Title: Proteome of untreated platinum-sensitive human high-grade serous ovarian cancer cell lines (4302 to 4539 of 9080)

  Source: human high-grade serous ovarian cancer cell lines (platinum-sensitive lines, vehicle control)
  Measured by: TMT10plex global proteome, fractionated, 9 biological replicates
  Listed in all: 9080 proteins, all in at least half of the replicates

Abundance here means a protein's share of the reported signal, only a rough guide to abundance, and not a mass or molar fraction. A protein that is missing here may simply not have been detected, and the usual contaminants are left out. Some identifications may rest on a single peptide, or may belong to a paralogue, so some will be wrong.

{"gene": "NDUFB5", "description": "NADH dehydrogenase [ubiquinone] 1 beta subcomplex subunit 5, mitochondrial", "abundance (ppm)": 57}
{"gene": "NAGLU", "description": "Alpha-N-acetylglucosaminidase", "abundance (ppm)": 57}
{"gene": "FBXO7", "description": "F-box only protein 7", "abundance (ppm)": 57}
{"gene": "PTRH1", "description": "Peptidyl-tRNA hydrolase", "abundance (ppm)": 57}
{"gene": "CRBN", "description": "Protein cereblon", "abundance (ppm)": 56}
{"gene": "ARNT", "description": "Aryl hydrocarbon receptor nuclear translocator", "abundance (ppm)": 56}
{"gene": "PLA2G4A", "description": "Cytosolic phospholipase A2", "abundance (ppm)": 56}
{"gene": "SEC11A", "description": "Signal peptidase complex catalytic subunit SEC11A", "abundance (ppm)": 56}
{"gene": "VGLL4", "description": "Transcription cofactor vestigial-like protein 4", "abundance (ppm)": 56}
{"gene": "MRPL58", "description": "Large ribosomal subunit protein mL62", "abundance (ppm)": 56}
{"gene": "IGF1R", "description": "Insulin-like growth factor 1 receptor", "abundance (ppm)": 56}
{"gene": "BOLA2", "description": "BolA-like protein 2", "abundance (ppm)": 56}
{"gene": "SDF2", "description": "Stromal cell-derived factor 2", "abundance (ppm)": 56}
{"gene": "PIGK", "description": "GPI-anchor transamidase", "abundance (ppm)": 56}
{"gene": "DIPK2A", "description": "Divergent protein kinase domain 2A", "abundance (ppm)": 56}
{"gene": "PIBF1", "description": "Progesterone-induced-blocking factor 1", "abundance (ppm)": 56}
{"gene": "SPINT2", "description": "Kunitz-type protease inhibitor 2", "abundance (ppm)": 56}
{"gene": "DSCC1", "description": "Sister chromatid cohesion protein DCC1", "abundance (ppm)": 56}
{"gene": "RGS10", "description": "Regulator of G-protein signaling 10", "abundance (ppm)": 56}
{"gene": "WASH2P", "description": "WAS protein family homolog 2", "abundance (ppm)": 56}
{"gene": "RRAGC", "description": "Ras-related GTP-binding protein C", "abundance (ppm)": 56}
{"gene": "CGAS", "description": "Cyclic GMP-AMP synthase", "abundance (ppm)": 56}
{"gene": "RPS6KB1", "description": "Ribosomal protein S6 kinase beta-1", "abundance (ppm)": 56}
{"gene": "PUDP", "description": "Pseudouridine-5'-phosphatase", "abundance (ppm)": 56}
{"gene": "AGPAT3", "description": "1-acyl-sn-glycerol-3-phosphate acyltransferase gamma", "abundance (ppm)": 56}
{"gene": "HMGN3", "description": "High mobility group nucleosome-binding domain-containing protein 3", "abundance (ppm)": 56}
{"gene": "RAB9A", "description": "Ras-related protein Rab-9A", "abundance (ppm)": 56}
{"gene": "ZC3H8", "description": "Zinc finger CCCH domain-containing protein 8", "abundance (ppm)": 56}
{"gene": "CIZ1", "description": "Cip1-interacting zinc finger protein", "abundance (ppm)": 56}
{"gene": "COPS7A", "description": "COP9 signalosome complex subunit 7a", "abundance (ppm)": 56}
{"gene": "GPX8", "description": "Probable glutathione peroxidase 8", "abundance (ppm)": 56}
{"gene": "OBI1", "description": "ORC ubiquitin ligase 1", "abundance (ppm)": 56}
{"gene": "PCIF1", "description": "mRNA (2'-O-methyladenosine-N(6)-)-methyltransferase", "abundance (ppm)": 56}
{"gene": "NOPCHAP1", "description": "NOP protein chaperone 1", "abundance (ppm)": 56}
{"gene": "CCNYL1", "description": "Cyclin-Y-like protein 1", "abundance (ppm)": 56}
{"gene": "AKTIP", "description": "AKT-interacting protein", "abundance (ppm)": 56}
{"gene": "SCAMP1", "description": "Secretory carrier-associated membrane protein 1", "abundance (ppm)": 56}
{"gene": "PKLR", "description": "Pyruvate kinase PKLR", "abundance (ppm)": 56}
{"gene": "SOAT1", "description": "Sterol O-acyltransferase 1", "abundance (ppm)": 56}
{"gene": "RPF1", "description": "Ribosome production factor 1", "abundance (ppm)": 56}
{"gene": "ACSL5", "description": "Long-chain-fatty-acid--CoA ligase 5", "abundance (ppm)": 56}
{"gene": "REEP3", "description": "Receptor expression-enhancing protein 3", "abundance (ppm)": 56}
{"gene": "TMEM109", "description": "Voltage-gated monoatomic cation channel TMEM109", "abundance (ppm)": 56}
{"gene": "MRPL40", "description": "Large ribosomal subunit protein mL40", "abundance (ppm)": 56}
{"gene": "STX17", "description": "Syntaxin-17", "abundance (ppm)": 56}
{"gene": "IFT74", "description": "Intraflagellar transport protein 74 homolog", "abundance (ppm)": 56}
{"gene": "AP1M2", "description": "AP-1 complex subunit mu-2", "abundance (ppm)": 56}
{"gene": "ARAP3", "description": "Arf-GAP with Rho-GAP domain, ANK repeat and PH domain-containing protein 3", "abundance (ppm)": 56}
{"gene": "STARD13", "description": "StAR-related lipid transfer protein 13", "abundance (ppm)": 56}
{"gene": "NDUFA5", "description": "NADH dehydrogenase [ubiquinone] 1 alpha subcomplex subunit 5", "abundance (ppm)": 56}
{"gene": "MARK1", "description": "Serine/threonine-protein kinase MARK1", "abundance (ppm)": 56}
{"gene": "SASS6", "description": "Spindle assembly abnormal protein 6 homolog", "abundance (ppm)": 56}
{"gene": "GLRX5", "description": "Glutaredoxin-related protein 5, mitochondrial", "abundance (ppm)": 56}
{"gene": "FAM210A", "description": "Protein FAM210A", "abundance (ppm)": 56}
{"gene": "ACTR5", "description": "Actin-related protein 5", "abundance (ppm)": 56}
{"gene": "TSEN34", "description": "tRNA-splicing endonuclease subunit Sen34", "abundance (ppm)": 56}
{"gene": "XXYLT1", "description": "Xyloside xylosyltransferase 1", "abundance (ppm)": 56}
{"gene": "DUSP3", "description": "Dual specificity protein phosphatase 3", "abundance (ppm)": 56}
{"gene": "FGD6", "description": "FYVE, RhoGEF and PH domain-containing protein 6", "abundance (ppm)": 56}
{"gene": "PAN3", "description": "PAN2-PAN3 deadenylation complex subunit PAN3", "abundance (ppm)": 56}
{"gene": "TMEM230", "description": "Transmembrane protein 230", "abundance (ppm)": 56}
{"gene": "MAGT1", "description": "Dolichyl-diphosphooligosaccharide--protein glycosyltransferase subunit MAGT1", "abundance (ppm)": 55}
{"gene": "VAMP7", "description": "Vesicle-associated membrane protein 7", "abundance (ppm)": 55}
{"gene": "SNAP47", "description": "Synaptosomal-associated protein 47", "abundance (ppm)": 55}
{"gene": "PDXP", "description": "Chronophin", "abundance (ppm)": 55}
{"gene": "LAMTOR1", "description": "Ragulator complex protein LAMTOR1", "abundance (ppm)": 55}
{"gene": "RRAGD", "description": "Ras-related GTP-binding protein D", "abundance (ppm)": 55}
{"gene": "PHKG2", "description": "Phosphorylase b kinase gamma catalytic chain, liver/testis isoform", "abundance (ppm)": 55}
{"gene": "TRIR", "description": "Telomerase RNA component interacting RNase", "abundance (ppm)": 55}
{"gene": "CDYL", "description": "Chromodomain Y-like protein", "abundance (ppm)": 55}
{"gene": "NAGA", "description": "Alpha-N-acetylgalactosaminidase", "abundance (ppm)": 55}
{"gene": "WRAP53", "description": "Telomerase Cajal body protein 1", "abundance (ppm)": 55}
{"gene": "GUF1", "description": "Translation factor GUF1, mitochondrial", "abundance (ppm)": 55}
{"gene": "DDX59", "description": "Probable ATP-dependent RNA helicase DDX59", "abundance (ppm)": 55}
{"gene": "MOSPD2", "description": "Motile sperm domain-containing protein 2", "abundance (ppm)": 55}
{"gene": "ARMH3", "description": "Armadillo-like helical domain-containing protein 3", "abundance (ppm)": 55}
{"gene": "HLA-A", "description": "HLA class I histocompatibility antigen, A alpha chain", "abundance (ppm)": 55}
{"gene": "ROR1", "description": "Inactive tyrosine-protein kinase transmembrane receptor ROR1", "abundance (ppm)": 55}
{"gene": "HLCS", "description": "Biotin--protein ligase", "abundance (ppm)": 55}
{"gene": "B4GALT4", "description": "Beta-1,4-galactosyltransferase 4", "abundance (ppm)": 55}
{"gene": "TDRD3", "description": "Tudor domain-containing protein 3", "abundance (ppm)": 55}
{"gene": "PRR11", "description": "Proline-rich protein 11", "abundance (ppm)": 55}
{"gene": "MED29", "description": "Mediator of RNA polymerase II transcription subunit 29", "abundance (ppm)": 55}
{"gene": "EEF2K", "description": "Eukaryotic elongation factor 2 kinase", "abundance (ppm)": 55}
{"gene": "CDK17", "description": "Cyclin-dependent kinase 17", "abundance (ppm)": 55}
{"gene": "UQCRQ", "description": "Cytochrome b-c1 complex subunit 8", "abundance (ppm)": 55}
{"gene": "H2AC21", "description": "Histone H2A type 2-B", "abundance (ppm)": 55}
{"gene": "FLYWCH2", "description": "FLYWCH family member 2", "abundance (ppm)": 55}
{"gene": "MICU2", "description": "Calcium uptake protein 2, mitochondrial", "abundance (ppm)": 55}
{"gene": "CLEC16A", "description": "Protein CLEC16A", "abundance (ppm)": 55}
{"gene": "NBEAL1", "description": "Neurobeachin-like protein 1", "abundance (ppm)": 55}
{"gene": "METTL5", "description": "rRNA N(6)-adenosine-methyltransferase METTL5", "abundance (ppm)": 55}
{"gene": "IFT122", "description": "Intraflagellar transport protein 122 homolog", "abundance (ppm)": 55}
{"gene": "PTPRK", "description": "Receptor-type tyrosine-protein phosphatase kappa", "abundance (ppm)": 55}
{"gene": "H1-2", "description": "Histone H1.2", "abundance (ppm)": 55}
{"gene": "SEC62", "description": "Translocation protein SEC62", "abundance (ppm)": 55}
{"gene": "WTAP", "description": "Pre-mRNA-splicing regulator WTAP", "abundance (ppm)": 55}
{"gene": "PAXX", "description": "Protein PAXX", "abundance (ppm)": 55}
{"gene": "GDAP2", "description": "Ganglioside-induced differentiation-associated protein 2", "abundance (ppm)": 55}
{"gene": "MAP1A", "description": "Microtubule-associated protein 1A", "abundance (ppm)": 55}
{"gene": "KIF18A", "description": "Kinesin-like protein KIF18A", "abundance (ppm)": 55}
{"gene": "CBX8", "description": "Chromobox protein homolog 8", "abundance (ppm)": 55}
{"gene": "PLA2G15", "description": "Lysosomal phospholipase A and acyltransferase", "abundance (ppm)": 55}
{"gene": "BPHL", "description": "Serine hydrolase BPHL", "abundance (ppm)": 55}
{"gene": "ERCC4", "description": "DNA repair endonuclease XPF", "abundance (ppm)": 55}
{"gene": "POGK", "description": "Pogo transposable element with KRAB domain", "abundance (ppm)": 55}
{"gene": "MELTF", "description": "Melanotransferrin", "abundance (ppm)": 54}
{"gene": "GULP1", "description": "PTB domain-containing engulfment adapter protein 1", "abundance (ppm)": 54}
{"gene": "CTSZ", "description": "Cathepsin Z", "abundance (ppm)": 54}
{"gene": "RBM3", "description": "RNA-binding protein 3", "abundance (ppm)": 54}
{"gene": "MRPL50", "description": "Large ribosomal subunit protein mL50", "abundance (ppm)": 54}
{"gene": "ATE1", "description": "Arginyl-tRNA--protein transferase 1", "abundance (ppm)": 54}
{"gene": "MED18", "description": "Mediator of RNA polymerase II transcription subunit 18", "abundance (ppm)": 54}
{"gene": "ZNF281", "description": "Zinc finger protein 281", "abundance (ppm)": 54}
{"gene": "ZNF106", "description": "Zinc finger protein 106", "abundance (ppm)": 54}
{"gene": "SMG5", "description": "Nonsense-mediated mRNA decay factor SMG5", "abundance (ppm)": 54}
{"gene": "RSRC1", "description": "Serine/Arginine-related protein 53", "abundance (ppm)": 54}
{"gene": "MAX", "description": "Protein max", "abundance (ppm)": 54}
{"gene": "PKNOX1", "description": "Homeobox protein PKNOX1", "abundance (ppm)": 54}
{"gene": "ISG15", "description": "Ubiquitin-like protein ISG15", "abundance (ppm)": 54}
{"gene": "MRM3", "description": "rRNA methyltransferase 3, mitochondrial", "abundance (ppm)": 54}
{"gene": "LZIC", "description": "Protein LZIC", "abundance (ppm)": 54}
{"gene": "GTF2A1", "description": "Transcription initiation factor IIA subunit 1", "abundance (ppm)": 54}
{"gene": "ARAF", "description": "Serine/threonine-protein kinase A-Raf", "abundance (ppm)": 54}
{"gene": "SETD7", "description": "Histone-lysine N-methyltransferase SETD7", "abundance (ppm)": 54}
{"gene": "KIF13A", "description": "Kinesin-like protein KIF13A", "abundance (ppm)": 54}
{"gene": "BDH1", "description": "D-beta-hydroxybutyrate dehydrogenase, mitochondrial", "abundance (ppm)": 54}
{"gene": "RGL2", "description": "Ral guanine nucleotide dissociation stimulator-like 2", "abundance (ppm)": 54}
{"gene": "RBSN", "description": "Rabenosyn-5", "abundance (ppm)": 54}
{"gene": "SNX17", "description": "Sorting nexin-17", "abundance (ppm)": 54}
{"gene": "SRSF6", "description": "Serine/arginine-rich splicing factor 6", "abundance (ppm)": 54}
{"gene": "RAP1B", "description": "Ras-related protein Rap-1b", "abundance (ppm)": 54}
{"gene": "HMGCL", "description": "Hydroxymethylglutaryl-CoA lyase, mitochondrial", "abundance (ppm)": 54}
{"gene": "NEDD9", "description": "Enhancer of filamentation 1", "abundance (ppm)": 54}
{"gene": "HINT2", "description": "Adenosine 5'-monophosphoramidase HINT2", "abundance (ppm)": 54}
{"gene": "HERC5", "description": "E3 ISG15--protein ligase HERC5", "abundance (ppm)": 54}
{"gene": "TGFBI", "description": "Transforming growth factor-beta-induced protein ig-h3", "abundance (ppm)": 54}
{"gene": "POMK", "description": "Protein O-mannose kinase", "abundance (ppm)": 54}
{"gene": "SYNPO", "description": "Synaptopodin", "abundance (ppm)": 54}
{"gene": "COX11", "description": "Cytochrome c oxidase assembly protein COX11, mitochondrial", "abundance (ppm)": 54}
{"gene": "MSRA", "description": "Mitochondrial peptide methionine sulfoxide reductase", "abundance (ppm)": 54}
{"gene": "ZFPL1", "description": "Zinc finger protein-like 1", "abundance (ppm)": 54}
{"gene": "PM20D2", "description": "Xaa-Arg dipeptidase", "abundance (ppm)": 54}
{"gene": "ITGA5", "description": "Integrin alpha-5", "abundance (ppm)": 54}
{"gene": "FAM83G", "description": "Protein FAM83G", "abundance (ppm)": 54}
{"gene": "CCDC85C", "description": "Coiled-coil domain-containing protein 85C", "abundance (ppm)": 54}
{"gene": "SKP2", "description": "S-phase kinase-associated protein 2", "abundance (ppm)": 54}
{"gene": "BUD31", "description": "Protein BUD31 homolog", "abundance (ppm)": 54}
{"gene": "IQCB1", "description": "IQ calmodulin-binding motif-containing protein 1", "abundance (ppm)": 54}
{"gene": "CNPY2", "description": "Protein canopy homolog 2", "abundance (ppm)": 54}
{"gene": "GSDME", "description": "Gasdermin-E", "abundance (ppm)": 54}
{"gene": "TRABD", "description": "TraB domain-containing protein", "abundance (ppm)": 53}
{"gene": "KRIT1", "description": "Krev interaction trapped protein 1", "abundance (ppm)": 53}
{"gene": "DPYSL5", "description": "Dihydropyrimidinase-related protein 5", "abundance (ppm)": 53}
{"gene": "AP1G2", "description": "AP-1 complex subunit gamma-like 2", "abundance (ppm)": 53}
{"gene": "NUMBL", "description": "Numb-like protein", "abundance (ppm)": 53}
{"gene": "GTPBP6", "description": "Putative GTP-binding protein 6", "abundance (ppm)": 53}
{"gene": "FOXP1", "description": "Forkhead box protein P1", "abundance (ppm)": 53}
{"gene": "ABHD11", "description": "sn-1-specific diacylglycerol lipase ABHD11", "abundance (ppm)": 53}
{"gene": "NOL7", "description": "U3 small nucleolar RNA-associated protein NOL7", "abundance (ppm)": 53}
{"gene": "KAT8", "description": "Histone acetyltransferase KAT8", "abundance (ppm)": 53}
{"gene": "NEPRO", "description": "Nucleolus and neural progenitor protein", "abundance (ppm)": 53}
{"gene": "NDUFAF5", "description": "Arginine-hydroxylase NDUFAF5, mitochondrial", "abundance (ppm)": 53}
{"gene": "EEF1A1", "description": "Elongation factor 1-alpha 1", "abundance (ppm)": 53}
{"gene": "LGALS8", "description": "Galectin-8", "abundance (ppm)": 53}
{"gene": "PLEKHA1", "description": "Pleckstrin homology domain-containing family A member 1", "abundance (ppm)": 53}
{"gene": "MFAP1", "description": "Microfibrillar-associated protein 1", "abundance (ppm)": 53}
{"gene": "CHP1", "description": "Calcineurin B homologous protein 1", "abundance (ppm)": 53}
{"gene": "CKAP2", "description": "Cytoskeleton-associated protein 2", "abundance (ppm)": 53}
{"gene": "PPP4C", "description": "Serine/threonine-protein phosphatase 4 catalytic subunit", "abundance (ppm)": 53}
{"gene": "ETNK1", "description": "Ethanolamine kinase 1", "abundance (ppm)": 53}
{"gene": "RPRD1A", "description": "Regulation of nuclear pre-mRNA domain-containing protein 1A", "abundance (ppm)": 53}
{"gene": "ATP6AP2", "description": "Renin receptor", "abundance (ppm)": 53}
{"gene": "IGFBP3", "description": "Insulin-like growth factor-binding protein 3", "abundance (ppm)": 53}
{"gene": "MBIP", "description": "MAP3K12-binding inhibitory protein 1", "abundance (ppm)": 53}
{"gene": "KHDC4", "description": "KH homology domain-containing protein 4", "abundance (ppm)": 53}
{"gene": "ATG12", "description": "Ubiquitin-like protein ATG12", "abundance (ppm)": 53}
{"gene": "CNPY3", "description": "Protein canopy homolog 3", "abundance (ppm)": 53}
{"gene": "ZNF451", "description": "E3 SUMO-protein ligase ZNF451", "abundance (ppm)": 53}
{"gene": "BRAP", "description": "BRCA1-associated protein", "abundance (ppm)": 53}
{"gene": "RAB43", "description": "Ras-related protein Rab-43", "abundance (ppm)": 53}
{"gene": "EIF4E2", "description": "Eukaryotic translation initiation factor 4E type 2", "abundance (ppm)": 53}
{"gene": "CHMP5", "description": "Charged multivesicular body protein 5", "abundance (ppm)": 53}
{"gene": "COPS7B", "description": "COP9 signalosome complex subunit 7b", "abundance (ppm)": 53}
{"gene": "ACSS3", "description": "Acyl-CoA synthetase short-chain family member 3, mitochondrial", "abundance (ppm)": 53}
{"gene": "COX6B1", "description": "Cytochrome c oxidase subunit 6B1", "abundance (ppm)": 53}
{"gene": "PPHLN1", "description": "Periphilin-1", "abundance (ppm)": 53}
{"gene": "TRAF6", "description": "TNF receptor-associated factor 6", "abundance (ppm)": 53}
{"gene": "RNASET2", "description": "Ribonuclease T2", "abundance (ppm)": 53}
{"gene": "MICU1", "description": "Calcium uptake protein 1, mitochondrial", "abundance (ppm)": 53}
{"gene": "TIMM9", "description": "Mitochondrial import inner membrane translocase subunit Tim9", "abundance (ppm)": 53}
{"gene": "ALG1", "description": "Chitobiosyldiphosphodolichol beta-mannosyltransferase", "abundance (ppm)": 53}
{"gene": "SDHAF2", "description": "Succinate dehydrogenase assembly factor 2, mitochondrial", "abundance (ppm)": 53}
{"gene": "LSM8", "description": "U6 snRNA-associated Sm-like protein LSm8", "abundance (ppm)": 53}
{"gene": "SYNJ2BP", "description": "Synaptojanin-2-binding protein", "abundance (ppm)": 52}
{"gene": "GALK2", "description": "N-acetylgalactosamine kinase", "abundance (ppm)": 52}
{"gene": "LRATD2", "description": "Protein LRATD2", "abundance (ppm)": 52}
{"gene": "NKTR", "description": "NK-tumor recognition protein", "abundance (ppm)": 52}
{"gene": "ARHGEF16", "description": "Rho guanine nucleotide exchange factor 16", "abundance (ppm)": 52}
{"gene": "CWC15", "description": "Spliceosome-associated protein CWC15 homolog", "abundance (ppm)": 52}
{"gene": "ZNF346", "description": "Zinc finger protein 346", "abundance (ppm)": 52}
{"gene": "CCDC137", "description": "Coiled-coil domain-containing protein 137", "abundance (ppm)": 52}
{"gene": "PPP1R9A", "description": "Neurabin-1", "abundance (ppm)": 52}
{"gene": "FOXRED1", "description": "FAD-dependent oxidoreductase domain-containing protein 1", "abundance (ppm)": 52}
{"gene": "KATNB1", "description": "Katanin p80 WD40 repeat-containing subunit B1", "abundance (ppm)": 52}
{"gene": "BID", "description": "BH3-interacting domain death agonist", "abundance (ppm)": 52}
{"gene": "PHC2", "description": "Polyhomeotic-like protein 2", "abundance (ppm)": 52}
{"gene": "RBM33", "description": "RNA-binding protein 33", "abundance (ppm)": 52}
{"gene": "ARHGAP31", "description": "Rho GTPase-activating protein 31", "abundance (ppm)": 52}
{"gene": "SYPL1", "description": "Synaptophysin-like protein 1", "abundance (ppm)": 52}
{"gene": "CISD2", "description": "CDGSH iron-sulfur domain-containing protein 2", "abundance (ppm)": 52}
{"gene": "QNG1", "description": "Queuosine 5'-phosphate N-glycosylase/hydrolase", "abundance (ppm)": 52}
{"gene": "SMNDC1", "description": "Survival of motor neuron-related-splicing factor 30", "abundance (ppm)": 52}
{"gene": "LAMP2", "description": "Lysosome-associated membrane glycoprotein 2", "abundance (ppm)": 52}
{"gene": "DCTN6", "description": "Dynactin subunit 6", "abundance (ppm)": 52}
{"gene": "MAP4K2", "description": "Mitogen-activated protein kinase kinase kinase kinase 2", "abundance (ppm)": 52}
{"gene": "DNAL1", "description": "Dynein axonemal light chain 1", "abundance (ppm)": 52}
{"gene": "C7orf25", "description": "UPF0415 protein C7orf25", "abundance (ppm)": 52}
{"gene": "FARP2", "description": "FERM, ARHGEF and pleckstrin domain-containing protein 2", "abundance (ppm)": 52}
{"gene": "TRMT10A", "description": "tRNA methyltransferase 10 homolog A", "abundance (ppm)": 52}
{"gene": "PEDS1", "description": "Plasmanylethanolamine desaturase 1", "abundance (ppm)": 52}
{"gene": "ACAD10", "description": "Acyl-CoA dehydrogenase family member 10", "abundance (ppm)": 52}
{"gene": "VKORC1L1", "description": "Vitamin K epoxide reductase complex subunit 1-like protein 1", "abundance (ppm)": 52}
{"gene": "TPP1", "description": "Tripeptidyl-peptidase 1", "abundance (ppm)": 52}
{"gene": "MRPS11", "description": "Small ribosomal subunit protein uS11m", "abundance (ppm)": 52}
{"gene": "RNF123", "description": "E3 ubiquitin-protein ligase RNF123", "abundance (ppm)": 52}
{"gene": "RPUSD3", "description": "Mitochondrial mRNA pseudouridine synthase RPUSD3", "abundance (ppm)": 52}
{"gene": "PHF20L1", "description": "PHD finger protein 20-like protein 1", "abundance (ppm)": 52}
{"gene": "C11orf54", "description": "Ester hydrolase C11orf54", "abundance (ppm)": 52}
{"gene": "CD46", "description": "Membrane cofactor protein", "abundance (ppm)": 52}
{"gene": "CPM", "description": "Carboxypeptidase M", "abundance (ppm)": 52}
{"gene": "RTN4IP1", "description": "NAD(P)H oxidoreductase RTN4IP1, mitochondrial", "abundance (ppm)": 52}
{"gene": "TBCC", "description": "Tubulin-specific chaperone C", "abundance (ppm)": 52}
{"gene": "SPC24", "description": "Kinetochore protein Spc24", "abundance (ppm)": 52}
{"gene": "CYB5A", "description": "Cytochrome b5", "abundance (ppm)": 52}
{"gene": "COX7A2L", "description": "Cytochrome c oxidase subunit 7A2-like, mitochondrial", "abundance (ppm)": 52}
{"gene": "STXBP4", "description": "Syntaxin-binding protein 4", "abundance (ppm)": 52}
{"gene": "FSAF1", "description": "40S small subunit processome assembly factor 1", "abundance (ppm)": 52}